Lamp2 Lysosome-associated membrane glycoprotein 2 in Rattus norvegicus

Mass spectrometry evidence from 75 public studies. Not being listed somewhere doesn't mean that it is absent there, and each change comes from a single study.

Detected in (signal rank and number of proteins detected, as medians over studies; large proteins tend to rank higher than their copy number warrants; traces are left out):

- bone marrow mesenchymal stromal cells	#100 of 7300 (1 study)
- NR8383 cells	#160 of 6000 (1 study)
- Sertoli cells	#290 of 4400 (1 study)
- atrial cardiomyocytes	#370 of 4400 (1 study)
- oligodendrocyte precursor cells	#340 of 3400 (1 study)
- spermatids	#650 of 4200 (1 study)
- INS-1 832/13 cells	#660 of 3200 (1 study)
- cochlea	#530 of 2000 (1 study)
- spermatocytes	#810 of 4300 (1 study)
- INS-1E cells	#990 of 6300 (2 studies, 890 to 1100)
- cardiac fibroblasts	#680 of 2800 (1 study)
- cultured neuronal cells	#1000 of 6300 (1 study)
- kidney	#860 of 4000 (6 studies, 550 to 1200)
- submandibular gland	#940 of 4700 (1 study)
- primary hepatocytes	#640 of 2200 (1 study)
- urine	#640 of 1900 (1 study)
- cerebellar white matter	#1100 of 4900 (1 study)
- liver microtissues	#480 of 880 (1 study)
- astrocytes	#760 of 2200 (2 studies, 220 to 1300)
- liver	#890 of 3000 (12 studies, middle half 780 to 1100)
- lung	#1200 of 5100 (3 studies, 860 to 1500)
- cardiomyocytes	#1100 of 4000 (3 studies, 340 to 2500)
- testis	#1000 of 3000 (4 studies, 850 to 1100)
- spleen	#950 of 2600 (1 study)
- blood	#700 of 1400 (1 study)
- R28 cells	#1300 of 4200 (1 study)
- cerebellum molecular layer	#1500 of 5100 (1 study)
- kidney tubules	#1700 of 5900 (1 study)
- cardiomyocyte-neuron co-culture	#1100 of 2500 (1 study)
- spinal cord	#1700 of 4900 (3 studies, 1400 to 3000)
- ovary	#1300 of 2400 (1 study)
- thymus	#1700 of 3800 (1 study)
- heart	#1500 of 3100 (10 studies, middle half 1200 to 2200)
- PC12 cells	#1800 of 3700 (2 studies, 960 to 2600)
- trigeminal ganglion	#2100 of 4800 (1 study)
- right atrium	#2300 of 5700 (1 study)
- glomerulus	#2400 of 6200 (1 study)
- brain	#1800 of 3200 (4 studies, 780 to 2800)
- left ventricle	#2300 of 5400 (1 study)
- INS-1 cells	#2300 of 5000 (1 study)
- left atrium	#2500 of 5600 (1 study)
- right ventricle	#2400 of 5300 (1 study)
- frontal cortex	#2600 of 5800 (2 studies, 2300 to 2900)
- heart left ventricle	#2100 of 3400 (3 studies, 1600 to 2200)
- cortical neurons	#2100 of 3300 (2 studies, 1300 to 3000)
- skeletal muscle	#2400 of 3400 (1 study)
- hippocampus	#3900 of 8500 (2 studies, 3100 to 4700)
- primitive heart tube	#4000 of 7100 (1 study)
- heart primordium	#4100 of 7200 (1 study)
- neurointermediate lobe of pituitary	#4700 of 7300 (2 studies, 4000 to 5300)

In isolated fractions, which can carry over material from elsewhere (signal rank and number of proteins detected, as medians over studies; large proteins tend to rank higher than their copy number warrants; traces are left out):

- cortical neurons, cell surface	#140 of 830 (1 study)
- liver, microsomes	#400 of 5400 (1 study)
- INS-1E cells, membranes	#660 of 9300 (1 study)
- INS-1E cells, nucleus	#950 of 9300 (1 study)
- frontal cortex, synaptosomes	#1400 of 6700 (1 study)

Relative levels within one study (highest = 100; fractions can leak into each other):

- kidney 100, liver 100, lung 79, testis 71, down to brain 24
- testis 100, kidney 97, lung 80, skeletal muscle 27
- fractions of INS-1E cells: membranes 100, nucleus 99, whole 72, cytoplasm 3

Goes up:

- right brain hemisphere of postnatal day 7 Wistar rat pups; hypoxia-ischemia with placebo vs sham surgery: 3.1× (n=12)
- right cerebral cortex of adult rats; MCAO with 7 days reperfusion vs sham: 3.3× (n=4)
- right cerebral cortex of adult rats; MCAO with 14 days reperfusion vs sham: 3.2× (n=4)
- hippocampus of young (1.5-month-old) male rats; NHE6 knockout vs wild type: 1.9× (n=7)
- hippocampus of 8.5-month-old male rats; NHE6 knockout vs wild type: 1.7× (n=7)

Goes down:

- membrane-enriched fraction of rat L6 myoblast cell line differentiated into myotubes; 7-day myotubes vs undifferentiated myoblasts: 1.3× (n=3)

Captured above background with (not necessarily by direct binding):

- streptavidin pull-downs of pacSph-labelled sphingolipid-protein complexes from Sgpl1-knockout rat Ins1E cells; UV crosslinking vs no UV, after pacSph labelling: 21× (n=4, technical repeats)

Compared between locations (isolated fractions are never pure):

- Rattus norvegicus brain; synaptic vesicle fraction vs synaptosome fraction: 2.8× higher (n=3)
- Rattus norvegicus; brain vs liver: 1.7× lower (n=3)
- Rattus norvegicus; C6 glioma cells vs astrocytes: 1.6× lower (n=11)
- Rattus norvegicus; cardiac fibroblasts vs cardiomyocytes: 1.9× higher (n=3)
- femoral bone tissue of rats; defect callus with scaffold vs contralateral bone, diabetic rats, 21 days: 1.3× higher (n=4)
- Rattus norvegicus INS-1E cells; cytoplasm vs total lysate: 27× lower (n=3)
- Rattus norvegicus; tubules vs glomeruli, after ex vivo perifusion: 2.3× higher (n=3)
- Rattus norvegicus; liver vs brain: 3.9× higher (n=8, technical repeats)
- Rattus norvegicus; leg muscle vs kidney: 3.2× lower (n=4)